## Trypanosoma cruzi TCDM_07343 Flagellar attachment zone protein 1

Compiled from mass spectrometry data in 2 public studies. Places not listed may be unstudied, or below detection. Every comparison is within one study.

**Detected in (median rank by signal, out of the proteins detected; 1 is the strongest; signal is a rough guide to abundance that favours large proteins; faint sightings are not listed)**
• cultured cells (Trypanosoma cruzi with Rattus norvegicus)	#92 of 3100 (1 study)
• cultured cells	#480 of 3400 (2 studies, 370 to 600)

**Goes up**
• Trypanosoma cruzi Sylvio X10 metacyclic trypomastigotes purified from culture vs Trypanosoma cruzi Sylvio X10 epimastigotes from axenic culture | metacyclic trypomastigotes vs epimastigotes | 2.4x (n=4)
• Trypanosoma cruzi Sylvio X10 amastigotes purified from infected H9-C2 cardiomyocyte cultures vs Trypanosoma cruzi Sylvio X10 epimastigotes from axenic culture | amastigotes vs epimastigotes | 2.6x (n=4)
• Trypanosoma cruzi Sylvio X10 cell culture-derived trypomastigotes from infected H9-C2 cardiomyocyte cultures vs Trypanosoma cruzi Sylvio X10 epimastigotes from axenic culture | cell-derived trypomastigotes vs epimastigotes | 1.7x (n=4)